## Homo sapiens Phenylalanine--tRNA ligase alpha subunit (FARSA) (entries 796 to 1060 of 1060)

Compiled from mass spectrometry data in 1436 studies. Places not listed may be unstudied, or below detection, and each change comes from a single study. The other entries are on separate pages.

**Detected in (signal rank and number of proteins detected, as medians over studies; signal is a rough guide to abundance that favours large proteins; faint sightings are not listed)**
  thyroid — rank 1400 of 2000 (2 studies, 1300 to 1500)
  pancreatic cancer cell lines — rank 1800 of 3500 (1 study)
  A-498 cells — rank 2200 of 5300 (2 studies, 1600 to 2800)
  HepaRG cells — rank 1400 of 2200 (3 studies, 1400 to 1500)
  lung adenocarcinoma cells — rank 2600 of 7100 (2 studies, 1600 to 3600)
  dermis — rank 1600 of 2500 (2 studies, 1400 to 1800)
  colon submucosa/wall — rank 1700 of 3000 (1 study)
  occipital artery — rank 2000 of 4200 (1 study)
  femoral artery — rank 1900 of 3600 (1 study)
  bile duct — rank 2100 of 4600 (1 study)
  proximal tubular epithelial cells — rank 2500 of 6400 (1 study)
  K029A cells — rank 2600 of 6600 (1 study)
  T2 cells — rank 2200 of 4700 (1 study)
  skull — rank 2300 of 5100 (1 study)
  hepatocyte spheroids — rank 1800 of 3200 (3 studies, 1600 to 1900)
  SF188 cells — rank 1700 of 2800 (1 study)
  epithelium overlying fibroblastic foci — rank 1600 of 2500 (1 study)
  trigeminal ganglion — rank 1600 of 2300 (1 study)
  iPSC-derived macrophages — rank 2200 of 4500 (4 studies, 1300 to 4700)
  HBLAK cells — rank 1600 of 2400 (1 study)
  tumor-associated macrophages — rank 2300 of 4700 (2 studies, 1600 to 2900)
  meninges — rank 1800 of 3100 (1 study)
  tumor interstitial fluid — rank 1600 of 2200 (1 study)
  HaCaT cells (Homo sapiens with Human alphaherpesvirus 1) — rank 2500 of 5800 (1 study)
  circulating osteoprogenitor cells — rank 1800 of 2900 (1 study)
  infrarenal aorta — rank 1600 of 2300 (1 study)
  monocytes (Homo sapiens with Zika virus) — rank 1800 of 2800 (1 study)
  muscle-tendon tissue — rank 1900 of 3000 (1 study)
  SK-N-SH cells (Homo sapiens with Severe acute respiratory syndrome coronavirus 2) — rank 2400 of 4600 (1 study)
  aortic valve — rank 2200 of 3800 (1 study)
  macrophages — rank 2200 of 3600 (2 studies, 2100 to 2200)
  olfactory mucosa — rank 2100 of 3300 (1 study)
  AC16 cells (Homo sapiens with Severe acute respiratory syndrome coronavirus 2) — rank 2400 of 4400 (1 study)
  OMM2.5 cells — rank 2100 of 3400 (1 study)
  bronchoalveolar lavage fluid — rank 2100 of 3200 (2 studies, 1100 to 3100)
  N/TERT-1 keratinocytes — rank 3100 of 6900 (1 study)
  LM2 cells — rank 3200 of 7400 (1 study)
  HK-2 cells — rank 2600 of 4600 (2 studies, 2000 to 3200)
  blood platelets — rank 2300 of 3700 (2 studies, 2000 to 2700)
  HLE-B3 cells — rank 2900 of 4600 (1 study)
  OV231 cells — rank 3600 of 7200 (1 study)
  synovial membrane — rank 3600 of 7000 (1 study)
  PEO1 cells — rank 3800 of 6300 (1 study)

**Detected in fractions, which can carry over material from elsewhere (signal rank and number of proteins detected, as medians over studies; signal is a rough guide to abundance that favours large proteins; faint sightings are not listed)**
  SW1353 cells, ribosomes — rank 41 of 360 (1 study)
  substantia nigra pars compacta, neuromelanin granules — rank 75 of 1200 (1 study)
  HEK293F cells, sucrose cushion pellet — rank 100 of 2000 (1 study)
  substantia nigra, neuromelanin granules — rank 120 of 1800 (1 study)
  Expi293F cells, extracellular vesicles — rank 200 of 2900 (1 study)
  L363 cells, cell surface — rank 220 of 3000 (1 study)
  KOPN-8 cells, cell surface — rank 200 of 2100 (1 study)
  MIHA cells, extracellular vesicles — rank 180 of 1800 (1 study)
  NGP cells, plasma membrane — rank 340 of 5500 (1 study)
  HEK293F cells, cytoplasm — rank 350 of 5700 (1 study)
  HEK293T cells, gel filtration complex fractions — rank 190 of 1500 (1 study)
  rhabdomyosarcoma cells, membranes — rank 340 of 4500 (1 study)
  Huh7 cells, polysomes (Homo sapiens with Zika virus) — rank 180 of 960 (1 study)
  BEL-1 cells, cell surface — rank 280 of 2300 (1 study)
  RPMI 8226 cells, cell surface — rank 320 of 2900 (2 studies, 190 to 450)
  engineered vascular tissue, ECM-enriched extract (guanidine) — rank 520 of 7800 (1 study)
  Huh7 cells, polysomes — rank 190 of 990 (1 study)
  ARH-77 cells, cell surface — rank 310 of 2500 (1 study)
  Jurkat cells, extracellular vesicles — rank 340 of 3100 (2 studies, 180 to 510)
  Huh7 cells, polysomes (Homo sapiens with Poliovirus) — rank 210 of 990 (1 study)
  EBV B lymphoblastoid cells, cell surface — rank 380 of 2700 (1 study)
  angular gyrus, Sarkosyl-soluble fraction — rank 470 of 4000 (1 study)
  HEK293T cells, extracellular vesicles — rank 340 of 2100 (2 studies, 320 to 360)
  BV-173 cells, cell surface — rank 380 of 2500 (1 study)
  RS4;11 cells, cell surface — rank 390 of 2600 (1 study)
  MIA PaCa-2 cells, membranes — rank 380 of 2300 (1 study)
  BEAS-2B cells, nucleus — rank 480 of 3600 (1 study)
  fibroblasts, organelles (Homo sapiens with Murine respirovirus) — rank 660 of 6700 (1 study)
  iPSC-derived cortical neurons, insoluble fraction — rank 480 of 3200 (1 study)
  HEK293 cells, Sarkosyl-soluble fraction — rank 490 of 3300 (1 study)
  SK-N-BE(2)-C cells, plasma membrane — rank 620 of 4900 (1 study)
  NLF cells, plasma membrane — rank 580 of 4300 (1 study)
  fibroblasts, organelles — rank 740 of 6700 (1 study)
  KG-1a cells, SMA-resistant membranes — rank 470 of 2700 (1 study)
  engineered vascular tissue, soluble extract — rank 840 of 8100 (1 study)
  HCT116 cells, cytoplasm — rank 510 of 3000 (2 studies, 380 to 630)
  LNCaP cells, extracellular vesicles — rank 580 of 3800 (1 study)
  retina, extracellular vesicles — rank 340 of 1300 (1 study)
  angular gyrus, sarkosyl-insoluble fraction — rank 820 of 7500 (1 study)
  MHCCLM3 cells, extracellular vesicles — rank 370 of 1500 (1 study)
  PNT2 cells, membranes — rank 540 of 3000 (1 study)
  REH cells, cell surface — rank 470 of 2300 (1 study)
  HEK293F cells, cytosol — rank 520 of 2900 (1 study)
  NB-EBC1 cells, plasma membrane — rank 700 of 5000 (1 study)
  iPSC-derived cardiac fibroblast matrix, decellularized extracellular matrix — rank 750 of 5700 (1 study)
  MM.1S cells, cell surface — rank 530 of 2900 (1 study)
  primary NK cells, extracellular vesicles — rank 420 of 1700 (1 study)
  AMO-1 cells, cell surface — rank 540 of 2600 (3 studies, 200 to 620)
  SHEP21N cells, membranes — rank 600 of 3200 (1 study)
  SK-BR-3 cells, membranes — rank 530 of 2500 (1 study)
  T128 cells, cell surface — rank 560 of 2800 (1 study)
  HEK293 cells, cytosol — rank 500 of 2200 (2 studies, 260 to 740)
  frontal cortex, sarkosyl-insoluble fraction — rank 500 of 2100 (1 study)
  HEK293 cells, soluble fraction — rank 720 of 4300 (1 study)
  A549 cells, nucleus — rank 430 of 1500 (1 study)
  MHCC97L cells, extracellular vesicles — rank 420 of 1500 (1 study)
  iPSC-derived motor neurons, synaptosomes — rank 630 of 3300 (1 study)
  MDA-MB-231 cells, sheddome supernatant — rank 510 of 2100 (1 study)
  fetal cortex cerebroids, cellular CHAPS-soluble fraction — rank 590 of 2700 (1 study)
  NBL-S cells, plasma membrane — rank 790 of 4800 (1 study)
  BEAS-2B cells, cytoplasm — rank 710 of 3800 (1 study)
  cerebral cortex, sarkosyl-insoluble fraction — rank 490 of 1800 (1 study)
  BLaER1 cells, chromatin — rank 800 of 4800 (1 study)
  HCT116 cells, nucleus — rank 650 of 3100 (4 studies, 380 to 850)
  H1299 cells, nuclear inclusions — rank 680 of 3300 (1 study)
  pancreatic stellate cells, cell surface — rank 500 of 1800 (1 study)
  virions (Zaire ebolavirus with Homo sapiens) — rank 700 of 3300 (1 study)
  AC16 cells, extracellular vesicles — rank 550 of 2000 (1 study)
  HL-60 cells, nucleus — rank 530 of 1900 (1 study)
  foreskin fibroblasts, cytoplasm — rank 950 of 5900 (1 study)
  HEK293T cells, FUS droplets — rank 610 of 2400 (1 study)
  K562 cells, NP-40-soluble fraction — rank 930 of 5400 (1 study)
  pancreatic cancer cell lines, culture medium — rank 820 of 4100 (1 study)
  pancreatic cancer cell lines, cell surface — rank 760 of 3600 (1 study)
  HCT116 cells, membranes — rank 810 of 3800 (1 study)
  MDA-MB-231 cells, membranes — rank 880 of 4300 (1 study)
  TOM-1 cells, cell surface — rank 650 of 2300 (1 study)
  A549 cells, early endosomes (Homo sapiens with Influenza A virus) — rank 1200 of 7400 (1 study)
  IMR-90 cells, soluble fraction — rank 1200 of 7100 (1 study)
  MCF7 cells, extracellular vesicles — rank 720 of 2600 (1 study)
  IMR-5 cells, plasma membrane — rank 940 of 4500 (1 study)
  naive pluripotent stem cells, chromatin — rank 1100 of 5600 (1 study)
  SK-N-AS cells, plasma membrane — rank 940 of 4400 (1 study)
  Kelly cells, plasma membrane — rank 830 of 3400 (1 study)
  NCCIT cells, membranes — rank 840 of 3400 (1 study)
  HEK293T cells, microsomes — rank 1200 of 6400 (1 study)
  pancreatic ductal adenocarcinoma cells, secretome — rank 820 of 3100 (1 study)
  fetal cortex cerebroids, soluble ECM fraction — rank 790 of 2800 (1 study)
  HEK293F cells, microsomes — rank 900 of 3500 (1 study)
  MDA-MB-231 cells, cytosol — rank 990 of 4200 (1 study)
  myoblasts, membranes — rank 850 of 3000 (1 study)
  iPSC-derived astrocytes, extracellular vesicles (Homo sapiens with JC polyomavirus) — rank 940 of 3600 (1 study)
  Huh7 cells, cytoplasm — rank 1200 of 5700 (1 study)
  KE-37 cells, centrosomes — rank 890 of 3000 (1 study)
  cerebral cortex, synaptoneurosomes — rank 1200 of 5400 (1 study)
  KBM-7 cells, chromatin — rank 940 of 3200 (1 study)
  kidney organoids, cellular fraction — rank 1100 of 4100 (1 study)
  cerebral cortex, microvessels — rank 1300 of 6100 (1 study)
  MDA-MB-231 cells, nucleus — rank 1200 of 4600 (1 study)
  lung cancer cell lines, culture medium — rank 1100 of 4100 (1 study)
  neuroblastoma xenograft, plasma membrane — rank 1200 of 4400 (1 study)
  PC-3 cells, membranes — rank 1200 of 4600 (1 study)
  cancer-associated fibroblasts, culture medium — rank 1200 of 4100 (1 study)
  RPE1 cells, chromatin — rank 1300 of 4600 (1 study)
  SH-SY5Y cells, plasma membrane — rank 1400 of 4600 (1 study)
  A549 cells, late endosomes (Homo sapiens with Influenza A virus) — rank 1700 of 7200 (1 study)
  fibroblasts, nucleus — rank 1700 of 6600 (1 study)
  HBEC34-KT cells, culture medium — rank 1500 of 5000 (1 study)
  fibroblasts, nucleus (Homo sapiens with Murine respirovirus) — rank 1700 of 6600 (1 study)
  IMR-90 cells, insoluble fraction — rank 1800 of 7300 (1 study)
  LAPC-4 cells, extracellular vesicles — rank 1700 of 5600 (1 study)
  glioblastoma cells, mitochondria-associated membranes — rank 1900 of 7500 (1 study)

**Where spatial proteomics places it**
  ribosome — U2OS cells, SGBS adipocytes, iNeurons, CFBE41o- cells
  nucleosol (UniProt gives cytoplasm) — HCC827 cells, MCF7 cells, NCI-H322 cells

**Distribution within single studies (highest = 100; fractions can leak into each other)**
  hepatic stellate cells 100, liver sinusoidal endothelial cells 98, hepatocytes 66, Kupffer cells 20
  Caki-1 cells 100, ECRF24 cells 85, Caki-2 cells 76, ACHN cells 72, down to A-498 cells 33
  KOPN-8 cells cell surface 100, BEL-1 cells cell surface 67, EBV B lymphoblastoid cells cell surface 57, REH cells cell surface 42, down to SEM cells cell surface 19
  KG-1 cells 100, HEL92.1.7 cells 97, SIG-M5 cells 95, HL-60 cells 92, down to PL-21 cells 37
  HuH-1 cells 100, PLC/PRF/5 cells 80, HuH-6 cells 79, SNU-387 cells 78, down to PH5CH hepatocytes 47
  NCI-H2030 cells 100, A431 cells 77, Jurkat cells 75, NCI-H1975 cells 72, down to MCF7 cells 36
  MIA PaCa-2 cells 100, SW1990 cells 82, AsPC-1 cells 47, Panc 10.05 cells 43, down to PANC-1 cells 20
  RKO cells 100, LNCaP cells 94, K562 cells 87, Jurkat cells 67, down to GAMG cells 29
  HuH-1 cells 100, PLC/PRF/5 cells 80, Huh-6 cells 79, HepG2 cells 77, down to PH5CH cells 47
  fractions of HEK293T cells: whole 100, microsomes 51, SEC61b-positive ER membrane vesicles 36
  fractions of MDA-MB-231 cells: small extracellular vesicles 100, blebbisomes 28, motile vesicles 17, large extracellular vesicles 11

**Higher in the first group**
  SARS-CoV-2 infection (24 h) vs mock — human Calu-3 cells — 1.5x (n=3)
  day 70 vs day 0 of differentiation — human cerebral organoids derived from stem cells — 1.3x (n=4)
  day 120 vs day 0 of differentiation — human cerebral organoids derived from stem cells — 1.5x (n=4)
  colon tumour vs non-tumour mucosa — extracellular vesicles isolated from the interstitium of human colon tissue — 2.6x (n=10)
  cortical organoids (IDMA medium) vs undifferentiated iPSCs — 10-week cortical organoids differentiated from human induced pluripotent stem cells vs human induced pluripotent stem cells (UCLiOO017-A-1 line) — 2.1x (n=3)
  cortical organoids (BrainPhys medium) vs undifferentiated iPSCs — 10-week cortical organoids differentiated from human induced pluripotent stem cells vs human induced pluripotent stem cells (UCLiOO017-A-1 line) — 1.8x (n=3)
  MG132 vs untreated, in wild type — mitochondria isolated from human HEK293 cells — 1.8x (n=3)
  ATG12 knockout vs wild type — day-12 induced neurons derived from human H9 embryonic stem cells — 1.3x (n=3)
  day 40 neurons vs undifferentiated iPSCs — human iPSC-derived NGN2-induced glial-free excitatory neurons (igNeurons) differentiated from iPSCs — 1.9x (n=3)
  JC polyomavirus infection (day 14) vs mock infection — small extracellular vesicles from the supernatant of human iPSC-derived astrocytes — 1.6x (n=4)
  JC polyomavirus infection (day 21) vs mock infection — small extracellular vesicles from the supernatant of human iPSC-derived astrocytes — 1.9x (n=4)
  JC polyomavirus infection (day 28) vs mock infection — small extracellular vesicles from the supernatant of human iPSC-derived astrocytes — 2.1x (n=4)
  hepatocellular carcinoma tumor vs adjacent non-tumor tissue — liver tissue from patients with hepatocellular carcinoma — 1.6x (n=124)
  hepatocellular carcinoma vs intrahepatic cholangiocarcinoma on normal liver — fresh-frozen tumour tissue from patients with liver or bile duct cancers — 2x (n=6)
  lung adenocarcinoma vs matched adjacent normal lung — surgically resected lung tissue from lung adenocarcinoma patients — 2.6x (n=22)
  radioresistant vs parental (radiosensitive) — human MDA-MB-231 triple-negative breast cancer cells — 1.5x (n=3)
  synovial sarcoma vs undifferentiated pleomorphic sarcoma — formalin-fixed paraffin-embedded soft tissue sarcoma tumours from patients — 1.5x (n=8)

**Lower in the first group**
  6-thioguanine vs untreated, in parental cells — human A375 melanoma cells — 2.7x (n=3, technical repeats)
  osteogenic induction for 14 days vs growth medium (day 0), mock control cells — human ASC/TERT1 adipose-derived mesenchymal stem cells carrying an empty vector — 1.9x (n=3)
  osteogenic induction for 14 days vs growth medium (day 0), control shRNA cells — human ASC/TERT1 adipose-derived mesenchymal stem cells carrying a control shRNA vector — 2x (n=3)
  ARDS vs healthy control — sorted CD14++CD16- classical blood monocytes of adults — 1.6x (n=4)
  c9+FTLD-TDP vs healthy control — brain tissue from human donors — 1.9x (n=10)
  STM METTL3 inhibitor vs DMSO — secreted proteins in conditioned medium of cultured human cells — 1.4x (n=4)
  STM METTL3 inhibitor vs DMSO — cultured human cells — 1.6x (n=4)
  neoplastic parenchyma vs histologically healthy acinar parenchyma — microdissected parenchymal regions of pancreas from pancreatic ductal adenocarcinoma patients — 1.8x (n=9)
  Alzheimer's disease (Braak 4-6) vs non-demented controls (Braak 0-3) — frontal cortex tissue homogenates from human donors — 1.6x (n=30)
  cerebral amyloid angiopathy vs non-demented controls (Braak 0-3) — frontal cortex tissue homogenates from human donors — 1.8x (n=5)
  cysteine-free medium vs complete medium (24 h) — human HEK293T cells — 1.7x (n=4)
  MARCHF6 knockout vs non-targeting control — human HEK293T cells — 1.4x (n=3)
  14 days on 3D PDMS scaffolds vs day 0 — CD34-positive hematopoietic stem cells from mobilized peripheral blood of healthy donors, expanded in vitro — 1.5x (n=4)
  day 12 of hepatogenic differentiation vs day 0 undifferentiated — human induced pluripotent stem cells undergoing hepatogenic differentiation — 3.2x (n=4)
  day 12 of HC3X differentiation vs day 0 undifferentiated — human induced pluripotent stem cells undergoing hepatogenic differentiation — 3.5x (n=4)
  day 20 of HC3X differentiation vs day 0 undifferentiated — human induced pluripotent stem cells undergoing hepatogenic differentiation — 4.1x (n=4)
  ATRA (10 µM, 72 h) vs no ATRA, wild type — human HL-60 cells — 1.5x (n=2)
  Torin2 (24 h) vs DMSO — human HMC3 microglial cells — 1.6x (n=3)
  PRDX6 siRNA vs non-targeting siRNA, in senescent cells — ionizing radiation-induced senescent human hTERT RPE-1 cells — 1.5x (n=8)
  poliovirus (3 h) vs mock — polysomes isolated from human Huh7 cells — 8.1x (n=3)
  poliovirus (4 h) vs mock — polysomes isolated from human Huh7 cells — 4.8x (n=3)
  induced hepatocytes vs iPSCs, both control — induced hepatocytes differentiated from human iPSCs in culture vs human induced pluripotent stem cells — 1.7x (n=5)
  day 6 vs day 0 of neuronal differentiation — H9 human embryonic stem cells differentiating into induced neurons by NGN2 induction — 1.4x (n=2)
  day 10 vs day 0 of neuronal differentiation — H9 human embryonic stem cells differentiating into induced neurons by NGN2 induction — 1.3x (n=2)
  day 12 vs day 0 of neuronal differentiation — H9 human embryonic stem cells differentiating into induced neurons by NGN2 induction — 1.5x (n=2)
  day 7 of neuronal differentiation vs undifferentiated iPSCs — human KOLF2.1J iPSCs differentiated into neurons in culture — 1.7x (n=5)
  day 5 vs day 3 of doxycycline-induced NGN3 differentiation — human NGN3-inducible iPSC-derived neurons (NGN3m line) differentiated in culture — 1.5x (n=3)
  day 4 of differentiation vs day 0 iPSCs — human Ff-I01 iPSCs differentiated into hepatocyte-like cells in 2D culture — 1.5x (n=2)
  day 7 of differentiation vs day 0 iPSCs — human Ff-I01 iPSCs differentiated into hepatocyte-like cells in 2D culture — 2.7x (n=3)
  day 9 of differentiation vs day 0 iPSCs — human Ff-I01 iPSCs differentiated into hepatocyte-like cells in 2D culture — 2.7x (n=3)
  day 11 of differentiation vs day 0 iPSCs — human Ff-I01 iPSCs differentiated into hepatocyte-like cells in 2D culture — 2.6x (n=3); this study has 3 more such comparisons
  ATP6V1E1 knockdown vs non-targeting control — lysosomes isolated by Lyso-IP from human K562 CRISPRi cells (total lysosomal extract) — 1.3x (n=3)
  day 15 of differentiation vs day 0, wild type — human LUHMES cells differentiated towards neurons in culture — 1.6x (n=3)
  M1 macrophages vs monocytes — monocyte-derived myeloid cells from healthy human blood donors vs monocytes from healthy human blood donors — 1.7x (n=3)
  TGF-β1 (10 days) vs untreated — human MCF10A cells — 1.3x (n=2)
  palbociclib (7 days) vs DMSO, in serum-containing medium — human MDA-MB-231 breast cancer cells — 1.4x (n=2)
  MDA-MB-231 triple-negative breast cancer cells vs non-tumorigenic MCF-10A cells — human MDA-MB-231 breast cancer cells vs human MCF-10A breast epithelial cells — 1.7x (n=9)
  wild-type COX4I1 cDNA vs empty vector — mitochondria isolated from COX4I1-knockout human MOLM-13 leukemia cells — 1.3x (n=3)
  pancreatic ductal adenocarcinoma vs normal — formalin-fixed paraffin-embedded pancreas tissue from people — 1.7x (n=9)
  day 3 vs day 0 of neuronal induction, 2D culture — human ReNcell neural stem cells differentiated into neurons — 1.4x (n=2)
  day 8 vs day 0 of neuronal induction, 2D culture — human ReNcell neural stem cells differentiated into neurons — 1.5x (n=2)
  day 18 vs day 0 of neuronal induction, 2D culture — human ReNcell neural stem cells differentiated into neurons — 1.4x (n=2)
  differentiated vs undifferentiated, wild type — human SH-SY5Y neuroblastoma cells — 1.6x (n=3)

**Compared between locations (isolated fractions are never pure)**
  late vs early endosomes, infected without amphotericin B — Homo sapiens A549 cells — 1.5x lower (n=3)
  P1 subpopulation vs unfractionated bulk sEVs — Homo sapiens cardiac progenitor cells extracellular vesicles — 1.8x higher (n=4)
  nucleus vs cytosol, resting cells — Homo sapiens CD4+ T cells — 3.9x lower (n=3)
  membrane/organelle fraction vs cytosol, resting cells — Homo sapiens CD4+ T cells — 2.9x lower (n=3)
  nucleus vs cytoplasm in mock-infected cells — Homo sapiens cultured cells — 1.5x lower (n=4)
  supermeres vs extracellular vesicle pellet, 2D culture — conditioned medium of human DiFi colorectal cancer cells — quantified only in EV pellet 2D (n=3)
  exomeres vs extracellular vesicle pellet, 3D culture — conditioned medium of human DiFi colorectal cancer cells — 7x lower (n=3)
  supermeres vs extracellular vesicle pellet, 3D culture — conditioned medium of human DiFi colorectal cancer cells — quantified only in EV pellet 3D (n=3)
  nuclear vs cytoplasmic fraction, mock-infected — Homo sapiens foreskin fibroblasts — 4.6x lower (n=3)
  nuclear fraction vs cytoplasmic fraction — Homo sapiens HEK293F cells — 5.3x lower (n=4)
  microsomes vs cell lysate — human HEK293T cells expressing cleavable epitope-tagged REEP5 — 1.5x lower (n=3)
  microsomes vs cell lysate — human HEK293T cells expressing cleavable epitope-tagged SEC61b — 2x lower (n=3)
  HepG2 cells vs PH5CH hepatocytes — Homo sapiens — 1.6x higher (n=3)
  HLE cells vs PH5CH hepatocytes — Homo sapiens — 1.5x higher (n=3)
  neurites vs somata, wild-type ZNF804A — Homo sapiens iPSC-derived cortical neurons — 1.8x lower (n=5)
  30,000 g pellet vs 10,000 g pellet — extracellular vesicles from conditioned medium of human Jurkat cells — 1.7x lower (n=3)
  100,000 g pellet vs 10,000 g pellet — extracellular vesicles from conditioned medium of human Jurkat cells — 2.4x lower (n=3)
  MoVes vs small EVs — extracellular vesicles from human MDA-MB-231 breast cancer cells — 5.4x lower (n=3)
  nucleus vs whole cell input — human neural stem cells — 1.6x lower (n=4)
  nucleus vs cytosol — human neural stem cells — 1.8x lower (n=4)
  hSYN1::dTomato+ neurons vs SOX2::EGFP+ progenitors at day 40 — Homo sapiens — 1.5x higher (n=3)
  hSYN1::dTomato+ neurons vs SOX2::EGFP+ progenitors at day 60 — Homo sapiens — 1.4x higher (n=3)
  stroma vs tumor epithelium — Homo sapiens — 3x lower (n=15)
  PC3 vs 22RV1 cells, both vehicle controls in full medium — Homo sapiens — 1.6x higher (n=2)
  small extracellular vesicles vs cell lysate — human SW480 colorectal cancer cells — quantified only in SW480 lysate (n=3)
  large extracellular vesicles vs cell lysate — human SW480 colorectal cancer cells — 2.6x lower (n=3)
  large extracellular vesicles vs cell lysate — human SW620 colorectal cancer cells — 3.6x lower (n=3)
  white matter vs cortex in control brain — laser-microdissected formalin-fixed post-mortem human brain tissue — 8.7x lower (n=3)

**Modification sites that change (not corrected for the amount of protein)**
  K117 acetylation (Q9Y285): HDAC3 knockout with catalytically inactive HDAC3 vs wild type — human HAP1 cells — 1.3x lower (n=3)
  S201 phosphorylation (Q9Y285): 10% serum (10 min) vs untreated — human HepG2 cells — 3.7x lower (n=4)
  S301 phosphorylation (Q9Y285): tamoxifen-resistant (TAMR) vs parental, both serum-starved and unstimulated — human MCF7 breast cancer cells — 35x higher (n=3)
  S301 phosphorylation (Q9Y285): EGF 5 nM (10 min) vs unstimulated in parental cells — human MCF7 breast cancer cells — 18x higher (n=3)
  S301 phosphorylation (Q9Y285): cisplatin for 24 h vs untreated, V5-CT45 cells — human OVCAR5 ovarian cancer cells — 1.7x lower (n=4)
  S301 phosphorylation (Q9Y285): okadaic acid vs untreated — human retinal pigment epithelial cells — 1.3x higher (n=3)
  S301 phosphorylation (Q9Y285): differentiated adipocytes (solvent) vs preadipocytes — differentiated human SGBS adipocytes at day 12 vs human SGBS preadipocytes — quantified only in preadipocytes (n=4)
  T190 phosphorylation (Q9Y285): 10% serum (10 min) vs untreated — human MIA PaCa-2 cells — 4.9x higher (n=4)
  T190 phosphorylation (Q9Y285): 10% serum (10 min) vs untreated — human ML-1 cells — 7.9x higher (n=4)